**tmod1 (Tropomodulin 1), Danio rerio [E9QGR6]**

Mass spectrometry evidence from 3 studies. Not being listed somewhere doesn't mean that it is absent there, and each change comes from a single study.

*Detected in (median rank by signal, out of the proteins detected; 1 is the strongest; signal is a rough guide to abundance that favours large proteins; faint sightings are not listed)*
• ventricle: no. 350 of 5000 (1 study)
• atrium: no. 410 of 5300 (1 study)
• heart: no. 350 of 1200 (1 study)
• heart atrium: no. 460 of 830 (1 study)